Rattus norvegicus G3bp1 Ras GTPase-activating protein-binding protein 1

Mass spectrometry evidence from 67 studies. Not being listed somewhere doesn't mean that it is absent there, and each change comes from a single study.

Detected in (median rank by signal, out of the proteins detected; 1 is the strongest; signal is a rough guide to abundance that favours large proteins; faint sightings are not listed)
  heart primordium [no. 190 of 7200 (1 study)]
  INS-1 cells [no. 200 of 5000 (1 study)]
  RCS cells [no. 180 of 3400 (1 study)]
  astrocytes [no. 230 of 3700 (1 study)]
  primitive heart tube [no. 330 of 7100 (1 study)]
  atrial cardiomyocytes [no. 320 of 4400 (1 study)]
  thymus [no. 370 of 3800 (1 study)]
  cultured neuronal cells [no. 600 of 6300 (1 study)]
  PC12 cells [no. 470 of 3700 (2 studies, 380 to 570)]
  ovary [no. 420 of 2400 (1 study)]
  INS-1E cells [no. 720 of 6300 (2 studies, 460 to 980)]
  NR8383 cells [no. 710 of 6000 (1 study)]
  bone marrow mesenchymal stromal cells [no. 840 of 7300 (1 study)]
  cardiac fibroblasts [no. 550 of 2800 (1 study)]
  cardiomyocytes [no. 680 of 4200 (2 studies)]
  submandibular gland [no. 730 of 4700 (1 study)]
  cortical neurons [no. 730 of 3300 (2 studies, 610 to 850)]
  skeletal muscle [no. 770 of 3400 (1 study)]
  lung [no. 1200 of 7600 (2 studies, 880 to 1400)]
  R28 cells [no. 920 of 4200 (1 study)]
  right ventricle [no. 1000 of 5300 (1 study)]
  testis [no. 940 of 4400 (2 studies, 770 to 1100)]
  kidney [no. 1100 of 6200 (4 studies, 850 to 1700)]
  left ventricle [no. 1100 of 5400 (1 study)]
  right atrium [no. 1100 of 5700 (1 study)]
  prostate [no. 980 of 3900 (1 study)]
  cardiomyocyte-neuron co-culture [no. 790 of 2500 (1 study)]
  heart [no. 1000 of 4200 (9 studies, middle half 900 to 1200)]
  left atrium [no. 1200 of 5600 (1 study)]
  heart left ventricle [no. 1200 of 3300 (4 studies, 1000 to 1400)]
  visual cortex [no. 980 of 1900 (1 study)]
  kidney tubules [no. 1800 of 5900 (1 study)]
  glomerulus [no. 1900 of 6200 (1 study)]
  liver [no. 1400 of 3600 (8 studies, middle half 1300 to 1600)]
  Sertoli cells [no. 2000 of 4400 (1 study)]
  primary hepatocytes [no. 1500 of 2200 (1 study)]
  spermatids [no. 2100 of 4200 (1 study)]
  spermatocytes [no. 2100 of 4300 (1 study)]
  trigeminal ganglion [no. 2200 of 4800 (1 study)]
  cerebellum molecular layer [no. 2400 of 5100 (1 study)]
  medial amygdala [no. 2300 of 4500 (1 study)]
  oligodendrocyte precursor cells [no. 2000 of 3400 (1 study)]
  neurointermediate lobe of pituitary [no. 3100 of 7400 (2 studies, 2700 to 3400)]
  hippocampus [no. 2600 of 4800 (5 studies, 1800 to 2700)]
  cerebellar white matter [no. 2700 of 4900 (1 study)]
  frontal cortex [no. 3100 of 5800 (2 studies, 1600 to 4700)]
  spinal cord [no. 3600 of 6700 (2 studies, 3500 to 3600)]

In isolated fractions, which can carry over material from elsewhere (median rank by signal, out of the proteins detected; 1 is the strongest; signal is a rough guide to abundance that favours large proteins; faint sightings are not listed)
  INS-1E cells, membranes [no. 240 of 9300 (1 study)]
  L6 myoblasts, membranes [no. 230 of 6200 (1 study)]
  INS-1E cells, nucleus [no. 560 of 9300 (1 study)]
  cultured neuronal cells, culture medium [no. 580 of 2900 (1 study)]
  INS-1E cells, cytoplasm [no. 960 of 6800 (1 study)]
  liver, microsomes [no. 1200 of 5400 (1 study)]

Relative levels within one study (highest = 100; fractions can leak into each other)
  fractions of INS-1E cells: membranes 100, nucleus 69, whole 51, cytoplasm 27

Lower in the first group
  3 days of differentiation vs undifferentiated myoblasts, in membrane-enriched fraction of rat L6 myoblast cell line differentiated into myotubes: 1.4-fold (n=3)
  7-day myotubes vs undifferentiated myoblasts, in membrane-enriched fraction of rat L6 myoblast cell line differentiated into myotubes: 1.3-fold (n=3)

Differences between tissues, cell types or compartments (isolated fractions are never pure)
  cytoplasm vs total lysate, in Rattus norvegicus INS-1E cells: 2.3-fold lower (n=3)
  membrane fraction vs total lysate, in Rattus norvegicus INS-1E cells: 1.6-fold higher (n=3)